Title: Phosphorylation sites in Saccharomyces cerevisiae BY4741 cells during starvation compared with exponential growth [1-228 of 4109]

Cultures of the laboratory yeast strain BY4741 were sampled either in exponential growth or after nutrients had run out, in starvation over days 1 to 5 of culture. Cells were quenched with trichloroacetic acid and lysed, and their proteins were digested with trypsin. Phosphopeptides were enriched on titanium dioxide and quantified by label-free mass spectrometry. When nutrients are exhausted, yeast leave the growth cycle and enter a quiescent stationary phase: TORC1 and PKA growth signalling shuts down and stress and energy-sensing pathways such as SNF1 take over.

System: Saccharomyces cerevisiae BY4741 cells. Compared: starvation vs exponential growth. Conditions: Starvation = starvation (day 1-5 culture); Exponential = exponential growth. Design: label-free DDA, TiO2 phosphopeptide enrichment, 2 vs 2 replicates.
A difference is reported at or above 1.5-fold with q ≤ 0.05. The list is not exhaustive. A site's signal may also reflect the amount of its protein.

Of 5776 phosphorylation sites compared, 1723 were higher and 2386 lower in “Starvation” than in “Exponential”.

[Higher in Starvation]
Ribosome-associated complex subunit SSZ1 (SSZ1 S267) [P38788]: 860×, 2/2 agree, q=0.0004; 30 kDa heat shock protein (HSP30 T331) [P25619]: 580×, 2/2 agree, q=0.0004; Stationary phase protein 4 (SPG4 S60) [Q04438]: 390×, 2/2 agree, q=0.0004; 30 kDa heat shock protein (HSP30 S308) [P25619]: 140×, 2/2 agree, q=0.0004; Polyphosphatidylinositol phosphatase INP53 (INP53 T988) [Q12271]: 130×, 2/2 agree, q=0.0004; 30 kDa heat shock protein (HSP30 T315) [P25619]: 130×, 2/2 agree, q=0.004; Inactive diphosphatase DCS2 (DCS2 T64) [Q12123]: 100×, 2/2 agree, q=0.0004; Heat shock protein 42 (HSP42 S223) [Q12329]: 88×, 2/2 agree, q=0.0004; Protein HBT1 (HBT1 S956) [Q07653]: 86×, 2/2 agree, q=0.0004; SNF1-activating kinase 1 (SAK1 S813) [P38990]: 80×, 2/2 agree, q=0.0004; Eukaryotic translation initiation factor 3 subunit A (RPG1 S691) [P38249]: 78×, 2/2 agree, q=0.0005; Resistance to glucose repression protein 1 (REG1 S886) [Q00816]: 77×, 2/2 agree, q=0.0004; Glycogen [starch] synthase isoform 2 (GSY2 S651) [P27472]: 75×, 2/2 agree, q=0.0004; Protein MLP1 (MLP1 S333) [Q02455]: 72×, 2/2 agree, q=0.0004; Uncharacterized vacuolar membrane protein YNL115C (YNL115C S242) [P53925]: 67×, 2/2 agree, q=0.003; GID complex subunit 1 (VID30 S248) [P53076]: 66×, 2/2 agree, q=0.0007; Serine/threonine protein kinase KIN1 (KIN1 S937) [P13185]: 62×, 2/2 agree, q=0.0005; EH domain-containing and endocytosis protein 1 (EDE1 S931) [P34216]: 58×, 2/2 agree, q=0.0004; Small ribosomal subunit protein eS30B (RPS30B S61) [P0CX34]: 55×, 2/2 agree, q=0.0004; Probable DNA-binding protein SNT1 (SNT1 S271) [P25357]: 53×, 2/2 agree, q=0.0004; NAD(+) kinase (UTR1 S98) [P21373]: 52×, 2/2 agree, q=0.0004; Stationary phase protein 4 (SPG4 S63) [Q04438]: 50×, 2/2 agree, q=0.0005; Dual specificity protein kinase KNS1 (KNS1 S185) [P32350]: 50×, 2/2 agree, q=0.0008.
DNA-directed RNA polymerase III subunit RPC4 (RPC53 S119) [P25441]: 48×, 2/2 agree, q=0.0004; Transcription factor tau 138 kDa subunit (TFC3 S434) [P34111]: 48×, 2/2 agree, q=0.0005; Protease B inhibitor 2 (PBI2 T74) [P0CT04]: 46×, 2/2 agree, q=0.0004; Transcriptional activator HAA1 (HAA1 S437) [Q12753]: 46×, 2/2 agree, q=0.0005; Translation machinery-associated protein 10 (TMA10 S79) [Q06177]: 46×, 2/2 agree, q=0.0004; Transcriptional modulator WTM1 (WTM1 T10) [Q12363]: 46×, 2/2 agree, q=0.0004; Coenzyme A biosynthesis protein 3 (CAB3 S225) [P36076]: 46×, 2/2 agree, q=0.0006; Protein EAP1 (EAP1 S30) [P36041]: 45×, 2/2 agree, q=0.0004; Serine/threonine-protein kinase TDA1 (TDA1 S383) [Q03533]: 44×, 2/2 agree, q=0.0004; ATF/CREB activator 2 (CST6 S407) [P40535]: 42×, 2/2 agree, q=0.0004; Carbon catabolite-derepressing protein kinase (SNF1 S391) [P06782]: 42×, 2/2 agree, q=0.0004; Protein ROD1 (ROD1 S436) [Q02805]: 41×, 2/2 agree, q=0.0006; Kelch repeat-containing protein 1 (KEL1 S1003) [P38853]: 40×, 2/2 agree, q=0.0004; Protein HBT1 (HBT1 S303) [Q07653]: 40×, 2/2 agree, q=0.0004; Serine/threonine-protein kinase PKH3 (PKH3 S871) [Q03306]: 39×, 2/2 agree, q=0.0004; SMY2 homolog 2 (SYH1 S687) [Q02875]: 39×, 2/2 agree, q=0.0004; NAD-dependent protein deacetylase HST1 (HST1 S137) [P53685]: 38×, 2/2 agree, q=0.0004; Homoserine O-acetyltransferase (MET2 S274) [P08465]: 37×, 2/2 agree, q=0.004; Protein CAJ1 (CAJ1 S266) [P39101]: 37×, 2/2 agree, q=0.0007; Uncharacterized vacuolar membrane protein YNL115C (YNL115C S244) [P53925]: 37×, 2/2 agree, q=0.0006; Actin cytoskeleton-regulatory complex protein PAN1 (PAN1 S757) [P32521]: 36×, 2/2 agree, q=0.0004; GLC7-interacting protein 2 (GIP2 S117) [P40036]: 36×, 2/2 agree, q=0.002; Serine/threonine-protein kinase TDA1 (TDA1 S380) [Q03533]: 36×, 2/2 agree, q=0.0004.
Uncharacterized protein YLR177W (YLR177W S31) [Q06251]: 36×, 2/2 agree, q=0.0004; EH domain-containing and endocytosis protein 1 (EDE1 S510) [P34216]: 35×, 2/2 agree, q=0.0006; Transcription initiation factor IIF subunit alpha (TFG1 S198) [P41895]: 34×, 2/2 agree, q=0.0004; m7GpppX diphosphatase (DCS1 T66) [Q06151]: 34×, 2/2 agree, q=0.0004; Copper transport protein CTR1 (CTR1 S349) [P49573]: 34×, 2/2 agree, q=0.0004; Actin-like protein ARP8 (ARP8 S233) [Q12386]: 34×, 2/2 agree, q=0.0004; RNA polymerase II degradation factor 1 (DEF1 S108) [P35732]: 34×, 2/2 agree, q=0.001; Protein THO1 (THO1 S78) [P40040]: 33×, 2/2 agree, q=0.002; 1-phosphatidylinositol 3-phosphate 5-kinase FAB1 (FAB1 T1963) [P34756]: 33×, 2/2 agree, q=0.0004; RNases MRP/P 32.9 kDa subunit (POP4 S53) [P38336]: 33×, 2/2 agree, q=0.0004; Protein SGM1 (SGM1 S470) [P47166]: 32×, 2/2 agree, q=0.0009; Eukaryotic translation initiation factor 5 (TIF5 S189) [P38431]: 32×, 2/2 agree, q=0.005; Uncharacterized protein YLR177W (YLR177W S34) [Q06251]: 32×, 2/2 agree, q=0.0004; Serine/threonine-protein kinase AKL1 (AKL1 S950) [P38080]: 32×, 2/2 agree, q=0.0004; Uncharacterized protein YER079W (YER079W S164) [P40052]: 32×, 2/2 agree, q=0.003; Nucleus-vacuole junction protein 1 (NVJ1 S156) [P38881]: 32×, 2/2 agree, q=0.0004; Protein SCP160 (SCP160 T50) [P06105]: 32×, 2/2 agree, q=0.0004; Homoserine O-acetyltransferase (MET2 S277) [P08465]: 32×, 2/2 agree, q=0.001; Dual specificity protein kinase KNS1 (KNS1 S57) [P32350]: 31×, 2/2 agree, q=0.0005; Protein EAP1 (EAP1 S227) [P36041]: 31×, 2/2 agree, q=0.0004; Protein PSP1 (PSP1 S34) [P50896]: 31×, 2/2 agree, q=0.01; Vacuolar segregation protein 7 (VAC7 S397) [P53950]: 30×, 2/2 agree, q=0.0005; Protein GTS1 (GTS1 S240) [P40956]: 30×, 2/2 agree, q=0.0004.
Fructose-2,6-bisphosphatase (FBP26 S435) [P32604]: 29×, 2/2 agree, q=0.0004; ATP-dependent bile acid permease (YBT1 S955) [P32386]: 29×, 2/2 agree, q=0.005; Pyridoxamine 5'-phosphate oxidase homolog (YPR172W T101) [Q06608]: 29×, 2/2 agree, q=0.0004; Homoserine O-acetyltransferase (MET2 S271) [P08465]: 28×, 2/2 agree, q=0.002; Vacuolar import and degradation protein 27 (VID27 S170) [P40157]: 28×, 2/2 agree, q=0.0004; Clathrin heavy chain (CHC1 T1651) [P22137]: 28×, 2/2 agree, q=0.0004; Eukaryotic translation initiation factor 5 (TIF5 T187) [P38431]: 28×, 2/2 agree, q=0.0005.

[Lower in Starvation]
Valine/tyrosine/tryptophan amino-acid permease 1 (TAT1 S18) [P38085]: 460×, 2/2 agree, q=0.0004; DNA replication licensing factor MCM3 (MCM3 S781) [P24279]: 160×, 2/2 agree, q=0.0004; Valine/tyrosine/tryptophan amino-acid permease 1 (TAT1 S13) [P38085]: 150×, 2/2 agree, q=0.0009; Serine/threonine-protein kinase GIN4 (GIN4 S483) [Q12263]: 150×, 2/2 agree, q=0.0004; Dicarboxylic amino acid permease (DIP5 S22) [P53388]: 140×, 2/2 agree, q=0.0004; Valine/tyrosine/tryptophan amino-acid permease 1 (TAT1 S20) [P38085]: 120×, 2/2 agree, q=0.0008; Bud site selection protein 3 (BUD3 S1443) [P25558]: 100×, 2/2 agree, q=0.0004; Valine/tyrosine/tryptophan amino-acid permease 1 (TAT1 S84) [P38085]: 100×, 2/2 agree, q=0.0004; DNA replication licensing factor MCM3 (MCM3 T786) [P24279]: 86×, 2/2 agree, q=0.0004; Choline transporter (HNM1 S9) [P19807]: 81×, 2/2 agree, q=0.0004; Low-affinity glucose transporter HXT1 (HXT1 S44) [P32465]: 75×, 2/2 agree, q=0.0004; Plasma membrane ATPase 1 (PMA1 S15) [P05030]: 67×, 2/2 agree, q=0.001; DNA replication licensing factor MCM3 (MCM3 S777) [P24279]: 67×, 2/2 agree, q=0.006; Protein SSD1 (SSD1 S492) [P24276]: 67×, 2/2 agree, q=0.0004; Pleiotropic ABC efflux transporter of multiple drugs (PDR5 S841) [P33302]: 66×, 2/2 agree, q=0.0004; Suppressor protein SRP40 (SRP40 S301) [P32583]: 65×, 2/2 agree, q=0.0004; Zuotin (ZUO1 S50) [P32527]: 55×, 2/2 agree, q=0.0004; High-affinity glutamine permease (GNP1 S113) [P48813]: 52×, 2/2 agree, q=0.0008; Nucleoporin NUP60 (NUP60 S171) [P39705]: 50×, 2/2 agree, q=0.0004; Uncharacterized protein YMR295C (YMR295C S74) [Q03559]: 48×, 2/2 agree, q=0.0004; Transcriptional factor SWI5 (SWI5 S664) [P08153]: 47×, 2/2 agree, q=0.0004; Valine/tyrosine/tryptophan amino-acid permease 1 (TAT1 S596 and/or S599) [P38085]: 46×, 2/2 agree, q=0.0004; Filament protein FIN1 (FIN1 S54) [Q03898]: 45×, 2/2 agree, q=0.0006; Cell membrane protein YLR413W (YLR413W S665) [Q06689]: 45×, 2/2 agree, q=0.004.
Vacuolar amino acid transporter 1 (AVT1 S50) [P47082]: 45×, 2/2 agree, q=0.006; S-adenosylmethionine permease SAM3 (SAM3 S20) [Q08986]: 44×, 2/2 agree, q=0.0004; Vacuolar amino acid transporter 1 (AVT1 T181) [P47082]: 44×, 2/2 agree, q=0.0004; Suppressor protein SRP40 (SRP40 T289) [P32583]: 43×, 2/2 agree, q=0.0007; Serine/threonine-protein kinase GIN4 (GIN4 S406) [Q12263]: 42×, 2/2 agree, q=0.0004; COPII coat assembly protein SEC16 (SEC16 S840) [P48415]: 41×, 2/2 agree, q=0.0004; Spindle pole body component 110 (SPC110 S36) [P32380]: 39×, 2/2 agree, q=0.0004; Serine/threonine-protein kinase SCH9 (SCH9 T723) [P11792]: 38×, 2/2 agree, q=0.0004; Cell membrane protein YLR413W (YLR413W S657) [Q06689]: 38×, 2/2 agree, q=0.0004; Cell membrane protein YLR413W (YLR413W S654) [Q06689]: 38×, 2/2 agree, q=0.0004; Transcriptional factor SWI5 (SWI5 S660) [P08153]: 38×, 2/2 agree, q=0.0004; Sterol esterase 2 (YEH2 S76) [Q07950]: 38×, 2/2 agree, q=0.02; Centromere-binding protein 1 (CBF1 S155) [P17106]: 37×, 2/2 agree, q=0.0004; Rho-type GTPase-activating protein 2 (RGA2 S707) [Q06407]: 37×, 2/2 agree, q=0.004; Dicarboxylic amino acid permease (DIP5 S17) [P53388]: 37×, 2/2 agree, q=0.0005; Protein SPA2 (SPA2 S585) [P23201]: 36×, 2/2 agree, q=0.0004; Transcriptional regulatory protein DOT6 (DOT6 S423) [P40059]: 36×, 2/2 agree, q=0.0005; GTPase-activating protein BEM2/IPL2 (BEM2 S1046) [P39960]: 35×, 2/2 agree, q=0.0004; Rho-type GTPase-activating protein 1 (RGA1 S331) [P39083]: 35×, 2/2 agree, q=0.0005; CDC5 pindle pole body anchor protein 1 (CSA1 S170) [Q06616]: 34×, 2/2 agree, q=0.0004; CDC5 pindle pole body anchor protein 1 (CSA1 S175) [Q06616]: 34×, 2/2 agree, q=0.0004; Serine/threonine-protein kinase HAL5 (HAL5 S68) [P38970]: 33×, 2/2 agree, q=0.001; High-affinity glutamine permease (GNP1 S29) [P48813]: 33×, 2/2 agree, q=0.0005; High-affinity glutamine permease (GNP1 S124) [P48813]: 32×, 2/2 agree, q=0.0005.
Protein PAM1 (PAM1 S664) [P37304]: 32×, 2/2 agree, q=0.0005; Protein SPA2 (SPA2 S575) [P23201]: 32×, 2/2 agree, q=0.0004; Protein PAR32 (PAR32 S246) [Q12515]: 31×, 2/2 agree, q=0.0004; Protein STB1 (STB1 S253) [P42845]: 30×, 2/2 agree, q=0.0004; Nucleolar protein NET1 (NET1 S830) [P47035]: 30×, 2/2 agree, q=0.0004; Serine/threonine-protein kinase KIC1 (KIC1 S735) [P38692]: 30×, 2/2 agree, q=0.0005; Serine/threonine-protein kinase GIN4 (GIN4 S471) [Q12263]: 29×, 2/2 agree, q=0.0008; Phosphopantothenoylcysteine decarboxylase subunit SIS2 (SIS2 S47) [P36024]: 29×, 2/2 agree, q=0.0006; Vacuolar amino acid transporter 1 (AVT1 S58) [P47082]: 29×, 2/2 agree, q=0.0005; Protein SNQ2 (SNQ2 T53) [P32568]: 28×, 2/2 agree, q=0.0007; Transcriptional regulatory protein DOT6 (DOT6 S368) [P40059]: 28×, 2/2 agree, q=0.0005; Choline-phosphate cytidylyltransferase (PCT1 T59) [P13259]: 28×, 2/2 agree, q=0.0006; Uncharacterized protein YMR295C (YMR295C S14) [Q03559]: 28×, 2/2 agree, q=0.002; Protein DSF2 (DSF2 S469) [P38213]: 27×, 2/2 agree, q=0.0004; Metallothionein expression activator (ACE2 S714) [P21192]: 27×, 2/2 agree, q=0.0004; Quinidine resistance protein 3 (QDR3 T425) [P38227]: 27×, 2/2 agree, q=0.0005; Chitin synthase 3 (CHS3 S40) [P29465]: 26×, 2/2 agree, q=0.0005; Uncharacterized protein YMR295C (YMR295C S11) [Q03559]: 26×, 2/2 agree, q=0.01; Choline transporter (HNM1 S22) [P19807]: 26×, 2/2 agree, q=0.0005; Nucleoporin NUP159 (NUP159 S819) [P40477]: 26×, 2/2 agree, q=0.0004; G1-specific transcriptional repressor WHI5 (WHI5 S156) [Q12416]: 26×, 2/2 agree, q=0.0004; Vacuolar cation-transporting ATPase YPK9 (YPK9 T95) [Q12697]: 26×, 2/2 agree, q=0.0004; Protein SSD1 (SSD1 S286) [P24276]: 25×, 2/2 agree, q=0.0004; Silent chromatin protein ESC1 (ESC1 S1326) [Q03661]: 25×, 2/2 agree, q=0.0004.
Transcription initiation factor IIE subunit beta (TFA2 S97) [P36145]: 25×, 2/2 agree, q=0.0005; Metallothionein expression activator (ACE2 S249 and/or S253) [P21192]: 24×, 2/2 agree, q=0.0005; Transcriptional regulatory protein DOT6 (DOT6 S322) [P40059]: 24×, 2/2 agree, q=0.003; Uncharacterized membrane protein TOS7 (TOS7 S224) [Q08157]: 24×, 2/2 agree, q=0.0005.

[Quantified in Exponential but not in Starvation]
Small ribosomal subunit protein eS6B (RPS6B S232) [P0CX38]: 2/2 replicates; Sodium/potassium exporting P-type ATPase 5 (ENA5 S516) [Q12691]: 2/2 replicates; Plasma membrane ATPase 1 (PMA1 S9) [P05030]: 2/2 replicates; Triacylglycerol lipase 4 (TGL4 S713) [P36165]: 2/2 replicates; Serine/threonine-protein kinase STE20 (STE20 T218) [Q03497]: 2/2 replicates; Protein FMP42 (FMP42 S249) [Q04991]: 2/2 replicates; Transcriptional regulatory protein DOT6 (DOT6 S282) [P40059]: 2/2 replicates; Transcriptional regulatory protein TOD6 (TOD6 S226) [P34219]: 2/2 replicates; Transcriptional regulatory protein DOT6 (DOT6 S297) [P40059]: 2/2 replicates; Probable transporter AQR1 (AQR1 S6) [P53943]: 2/2 replicates; Inner nuclear membrane protein HEH2 (HEH2 S123) [Q03281]: 2/2 replicates; Probable transporter AQR1 (AQR1 T9) [P53943]: 2/2 replicates; Protein SYG1 (SYG1 S866) [P40528]: 2/2 replicates; Translation initiation factor eIF2B subunit gamma (GCD1 S296) [P09032]: 2/2 replicates; Serine/threonine-protein kinase STE20 (STE20 T207) [Q03497]: 2/2 replicates; Serine/threonine-protein kinase STE20 (STE20 T555) [Q03497]: 2/2 replicates; Inositol-3-phosphate synthase (INO1 T2) [P11986]: 2/2 replicates; GTPase-activating protein BEM3 (BEM3 S222) [P32873]: 2/2 replicates; BEM1-interacting protein 1 (BOI1 S648) [P38041]: 2/2 replicates.
Vacuolar transporter chaperone complex subunit 2 (VTC2 S187) [P43585]: 2/2 replicates; Transposon Ty1-PR3 Gag-Pol polyprotein (TY1B-PR3 S993) [P0C2J1]: 2/2 replicates; COPII coat assembly protein SEC16 (SEC16 S806) [P48415]: 2/2 replicates; Vacuolar transporter chaperone complex subunit 2 (VTC2 S182) [P43585]: 2/2 replicates; Bud neck protein 5 (BNI5 S346) [P53890]: 2/2 replicates; Uridine permease (FUI1 S56) [P38196]: 2/2 replicates; Chitin synthase 2 (CHS2 S133) [P14180]: 2/2 replicates; Serine/threonine-protein kinase GIN4 (GIN4 S486) [Q12263]: 2/2 replicates; Uridine permease (FUI1 S42) [P38196]: 2/2 replicates; Ammonia transport outward protein 3 (ATO3 S7) [Q12359]: 2/2 replicates; GTPase-activating protein BEM3 (BEM3 S229) [P32873]: 2/2 replicates; Ammonia transport outward protein 3 (ATO3 S6) [Q12359]: 2/2 replicates; Membrane-anchored lipid-binding protein LAM5 (LAM5 S149) [P43560]: 2/2 replicates; GTPase-activating protein BEM3 (BEM3 S206) [P32873]: 2/2 replicates; Tyrosine-protein phosphatase CDC14 (CDC14 S429) [Q00684]: 2/2 replicates; Serine/threonine-protein kinase HAL5 (HAL5 S72) [P38970]: 2/2 replicates; Rho-type GTPase-activating protein 2 (RGA2 S763) [Q06407]: 2/2 replicates; LAS seventeen-binding protein 3 (LSB3 S381) [P43603]: 2/2 replicates; Bud site selection protein 4 (BUD4 S997) [P47136]: 2/2 replicates.
Eukaryotic translation initiation factor 3 subunit A (RPG1 S893) [P38249]: 2/2 replicates; Bud neck protein 5 (BNI5 S350) [P53890]: 2/2 replicates; Suppressor of lethality of KEX2 GAS1 double null mutant protein 1 (SKG1 S280) [P36169]: 2/2 replicates; Protein SPA2 (SPA2 S274) [P23201]: 2/2 replicates; G1-specific transcriptional repressor WHI5 (WHI5 S88) [Q12416]: 2/2 replicates; Uncharacterized protein YLR407W (YLR407W S83) [Q06070]: 2/2 replicates; Chromatin assembly factor 1 subunit A (RLF2 T78) [Q12495]: 2/2 replicates; GTPase-activating protein BEM3 (BEM3 S210) [P32873]: 2/2 replicates; Uncharacterized transcriptional regulatory protein YLR278C (YLR278C S1094) [Q05854]: 2/2 replicates; Chitin synthase 2 (CHS2 S86) [P14180]: 2/2 replicates; Serine/threonine-protein phosphatase 2A 56 kDa regulatory subunit delta isoform (RTS1 T257) [P38903]: 2/2 replicates; CCR4-Not complex 3'-5'-exoribonuclease subunit Ccr4 (CCR4 T285) [P31384]: 2/2 replicates; Ammonia transport outward protein 3 (ATO3 S4) [Q12359]: 2/2 replicates; Chitin synthase 2 (CHS2 S82) [P14180]: 2/2 replicates; Ribonucleoside-diphosphate reductase large chain 1 (RNR1 S816) [P21524]: 2/2 replicates; High-affinity glucose transporter HXT2 (HXT2 T29) [P23585]: 2/2 replicates; Down-regulator of invasive growth 1 (DIG1 S142) [Q03063]: 2/2 replicates; BEM1-interacting protein 1 (BOI1 S412) [P38041]: 2/2 replicates; High-affinity glucose transporter HXT2 (HXT2 S32) [P23585]: 2/2 replicates.
Nucleoporin NUP60 (NUP60 T112) [P39705]: 2/2 replicates; Uridine permease (FUI1 S6) [P38196]: 2/2 replicates; Metallothionein expression activator (ACE2 S428) [P21192]: 2/2 replicates; Cohesin subunit SCC3 (IRR1 S28) [P40541]: 2/2 replicates; ATP-dependent RNA helicase DBP6 (DBP6 S73) [P53734]: 2/2 replicates; Nucleoporin NUP60 (NUP60 S473) [P39705]: 2/2 replicates; Cytokinesis protein 3 (CYK3 S122) [Q07533]: 2/2 replicates; S-methylmethionine permease 1 (MMP1 S23) [Q12372]: 2/2 replicates; Protein HLR1 (HLR1 S375 and/or S378) [Q04429]: 2/2 replicates; Exocyst complex component EXO84 (EXO84 S482) [P38261]: 2/2 replicates; Nucleoporin NUP60 (NUP60 S81) [P39705]: 2/2 replicates; BEM1-interacting protein 1 (BOI1 S540) [P38041]: 2/2 replicates; Nicotinamide riboside transporter 1 (NRT1 S590) [Q08485]: 2/2 replicates; ATP-dependent helicase FUN30 (FUN30 S6) [P31380]: 2/2 replicates; Uridine permease (FUI1 T61) [P38196]: 2/2 replicates; Uridine permease (FUI1 S4 and/or S12) [P38196]: 2/2 replicates; Vacuolar amino acid transporter 4 (AVT4 T35) [P50944]: 2/2 replicates; Inositol hexakisphosphate kinase 1 (KCS1 S55) [Q12494]: 2/2 replicates; Beta-glucan synthesis-associated protein KRE6 (KRE6 S164) [P32486]: 2/2 replicates.

Sites on proteins typical of stationary phase rise, including the heat shock proteins HSP30 and HSP42, SPG4 and glycogen synthase GSY2. Sites on nutrient permeases (TAT1, DIP5, GNP1, HXT1), the replication factor MCM3 and bud-growth proteins fall, and RPS6B S232 and sites on DOT6 and TOD6, which are targets of TORC1–Sch9 signalling, are detected only in growing cells. Site intensities were not corrected for protein abundance, so the largest folds may partly reflect proteins that are induced or lost, rather than changes in phosphorylation alone.